**Amuc_0468 – Transcriptional regulator, DeoR family, Akkermansia muciniphila**

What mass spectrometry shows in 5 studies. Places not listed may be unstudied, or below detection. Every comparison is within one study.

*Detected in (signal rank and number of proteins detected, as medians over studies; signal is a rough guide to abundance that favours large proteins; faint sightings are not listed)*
- cultured cells  no. 120 of 710 (3 studies, 17 to 240)
- feces (Mus musculus with Bacteroides caecimuris with Akkermansia muciniphila)  no. 480 of 3900 (1 study)

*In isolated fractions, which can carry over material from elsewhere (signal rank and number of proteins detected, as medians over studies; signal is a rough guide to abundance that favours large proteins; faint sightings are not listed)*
- cultured cells, extracellular vesicles  no. 2 of 1200 (1 study)
- cultured cells, EV-free supernatant  no. 200 of 1000 (1 study)

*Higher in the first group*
- added Akkermansia muciniphila vs Bacteroides caecimuris alone, in control mice — feces of gnotobiotic mice colonized with Bacteroides caecimuris — quantified only in wild type, +Akkermansia (n=6)
- added Akkermansia muciniphila vs Bacteroides caecimuris alone, in Hsp60-deleted mice — feces of gnotobiotic mice colonized with Bacteroides caecimuris — quantified only in Hsp60 deletion, +Akkermansia (n=6)

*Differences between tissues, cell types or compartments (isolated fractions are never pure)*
- extracellular vesicles vs EV-free supernatant — secreted fractions of Akkermansia muciniphila culture medium — 3.5-fold higher (n=3)